## 3-Hydroxyvaleric acid

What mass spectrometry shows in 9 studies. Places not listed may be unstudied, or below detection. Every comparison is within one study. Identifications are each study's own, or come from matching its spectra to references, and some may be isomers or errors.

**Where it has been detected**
  feces (Homo sapiens) [2 studies]
  jejunum lumen (Homo sapiens) [1 study]
  intestinal lumen (Homo sapiens) [1 study]
  stool (Homo sapiens) [1 study]
  blood serum (Homo sapiens) [1 study]
  blood plasma (Homo sapiens) [1 study]
  hippocampus (Mus musculus) [1 study]
  hypothalamus (Mus musculus) [1 study]
  medulla (Mus musculus) [1 study]
  midbrain (Mus musculus) [1 study]
  olfactory bulb (Mus musculus) [1 study]
  pons (Mus musculus) [1 study]
  thalamus (Mus musculus) [1 study]
  basal ganglia (Mus musculus) [1 study]
  colon contents (Mus musculus) [1 study]
  urine (Rattus norvegicus) [1 study]